## rsc7 – Chromatin structure-remodeling complex subunit rsc7 in Schizosaccharomyces pombe

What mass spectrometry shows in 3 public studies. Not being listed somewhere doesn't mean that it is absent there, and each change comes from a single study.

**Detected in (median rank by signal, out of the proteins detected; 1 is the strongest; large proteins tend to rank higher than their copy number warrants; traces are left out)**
- cultured cells  rank 2100 of 3600 (1 study)

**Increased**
- phosphate-free medium for 24 h vs before starvation — Schizosaccharomyces pombe whole-cell lysates — 1.3x

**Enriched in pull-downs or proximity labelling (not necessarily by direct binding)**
- Ino80-3HA pull-down vs untagged control — anti-HA pull-downs from fission yeast cells — quantified only in Ino80-HA bait (n=3)